Candida albicans gid4 deletion versus wild-type cells after 60 minutes of copper stress

Whole-cell proteomes of wild-type Candida albicans and a GID4 deletion strain were compared after one hour of exposure to excess copper. Gid4 is a substrate receptor of the GID E3 ubiquitin ligase and is induced by copper stress.

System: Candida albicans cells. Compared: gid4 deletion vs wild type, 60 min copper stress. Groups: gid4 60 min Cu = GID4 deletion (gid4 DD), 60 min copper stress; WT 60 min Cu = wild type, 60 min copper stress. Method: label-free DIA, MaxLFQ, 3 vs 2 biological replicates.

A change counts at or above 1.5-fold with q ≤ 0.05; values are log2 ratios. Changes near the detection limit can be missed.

Of 4507 proteins compared, 50 were higher and 40 lower in “gid4 60 min Cu” than in “WT 60 min Cu”.

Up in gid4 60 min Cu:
Gene	Name	Log2 ratio
CAALFM_C406690CA	Proteasome maturation factor UMP1	+2.9
ASR1	Asr1p	+1.6
STF2	Stf2p	+1.6
PST1	NAD(P)H quinone oxidoreductase PST1	+1.4
GCA2	Glucoamylase 1	+1.4
CAALFM_C103150CA	DUF4112 domain-containing protein	+1.3
SOU1	Sorbose reductase SOU1	+1.2
GRE2	Gre2p	+1.2
HSP21	Small heat shock protein 21	+1.2
CAALFM_CR09460CA	Uncharacterized protein	+1.1
CAALFM_CR09140CA	Meiotic sister chromatid recombination protein 1	+1.1
ASR2	Asr2p	+1.0
ALS2	Agglutinin-like protein 2	+1.0
ALK2	Alk2p	+1.0
CAALFM_C101040WA	Peptide-methionine (R)-S-oxide reductase	+1.0
HSP70	Heat shock protein HSP70	+1.0
PRC2	Carboxypeptidase	+0.9
FMP45	Fmp45p	+0.9
HEM3	Porphobilinogen deaminase	+0.9
CAALFM_C501420WA	Uncharacterized protein	+0.9
CAALFM_C111200WA	Uncharacterized protein	+0.9
UGA2	Succinate-semialdehyde dehydrogenase	+0.8
CAALFM_CR05540CA	RING-type domain-containing protein	+0.8
ASR3	Asr3p	+0.8
CAALFM_C504470CA	RRM domain-containing protein	+0.8
CAALFM_C109520CA	Uncharacterized protein	+0.8
CAALFM_C207630CA	Ribosome maturation protein SDO1/SBDS N-terminal domain-containing protein	+0.8
IFE1	Dehydrogenase	+0.8
CAALFM_C402340WA	Uncharacterized protein	+0.8
MET32	C2H2-type domain-containing protein	+0.8
ARO10	Phenylpyruvate decarboxylase	+0.8
CSP37	Csp37p	+0.7
GPH1	Alpha-1,4 glucan phosphorylase	+0.7
PUP1	proteasome endopeptidase complex	+0.7
CAALFM_C206630CA	Antitoxin	+0.7
CAALFM_C703860WA	Proteinase B	+0.7
IFD6	Ifd6p	+0.7
CAALFM_C206890CA	NADP-dependent oxidoreductase domain-containing protein	+0.7
CSH1	Csh1p	+0.7
GRF10	Grf10p	+0.7
DIE2	Dol-P-Glc:Glc(2)Man(9)GlcNAc(2)-PP-Dol alpha-1,2-glucosyltransferase	+0.6
CAALFM_C503470CA	Protein FMP42	+0.6
PHO84	Phosphate transporter	+0.6
DAD1	DASH complex subunit DAD1	+0.6
CAALFM_C104700CA	Uncharacterized protein	+0.6
CHT2	Chitinase 2	+0.6
CAALFM_C404980WA	Acetyl-CoA transporter	+0.6
CAALFM_C307540CA	Uncharacterized protein	+0.6
GAL10	Bifunctional protein GAL10	+0.6
CAALFM_CR06140WA	Uncharacterized protein	+0.6

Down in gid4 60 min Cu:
Gene	Protein name	Log2 ratio
CAALFM_C108350CA	Uncharacterized protein	-2.9
PCK1	Phosphoenolpyruvate carboxykinase (ATP)	-2.0
CHA1	L-serine ammonia-lyase	-1.5
HIS1	ATP phosphoribosyltransferase	-1.5
CAALFM_C112910WA	Uncharacterized protein	-1.4
CAALFM_C403960WA	Uncharacterized protein	-1.2
CAALFM_C103870CA	Globin domain-containing protein	-1.2
AAH1	Adenine deaminase	-1.1
RAD54	DNA-dependent ATPase	-1.0
FTR1	High-affinity iron permease	-0.9
HTA1	Histone H2A.1	-0.9
FET99	Fet99p	-0.9
HGT7	Hgt7p	-0.9
FEN12	Elongation of fatty acids protein	-0.9
CAALFM_C502580WA	Uncharacterized protein	-0.9
CAALFM_C109210CA	Basic amino acid transporter	-0.9
CAALFM_CR02060WA	Phosphomutase	-0.9
EBP1	Probable NADPH dehydrogenase	-0.8
CAALFM_C109320CA	RGS domain-containing protein	-0.8
CAALFM_C105160CA	Phosphatidyl synthase	-0.8
CAALFM_C114310WA	Deoxycytidylate deaminase	-0.8
ECM331	Cell surface GPI-anchored protein ECM33	-0.8
LSM5	RNA-binding protein	-0.8
CAALFM_C702610CA	Uncharacterized protein	-0.7
CZF1	Zinc cluster transcription factor CZF1	-0.7
TYE7	Carbohydrate metabolism regulator TYE7	-0.7
PDE2	Phosphodiesterase	-0.7
ATF1	Atf1p	-0.7
HGT1	High-affinity glucose transporter 1	-0.7
CAALFM_C702600CA	Integrase catalytic domain-containing protein	-0.7
CAALFM_C306240CA	Large ribosomal subunit protein bL33m	-0.7
SEO1	Permease	-0.6
SAM4	S-adenosylmethionine-homocysteine S-methyltransferase	-0.6
BAT21	Branched-chain-amino-acid aminotransferase	-0.6
LYS22	homocitrate synthase	-0.6
ARO8	aromatic-amino-acid transaminase	-0.6
CYS3	cystathionine gamma-lyase	-0.6
NUP	Purine nucleoside permease	-0.6
WOR4	Wor4p	-0.6
CAALFM_C402090CA	Ribosomal RNA-processing protein 41	-0.6

Ump1 rises 7.7-fold in the mutant, alongside Asr1, Pst1, Gre2 and small heat shock protein Hsp21. The gluconeogenic enzyme Pck1 and the iron uptake proteins Ftr1 and Fet99 are lower.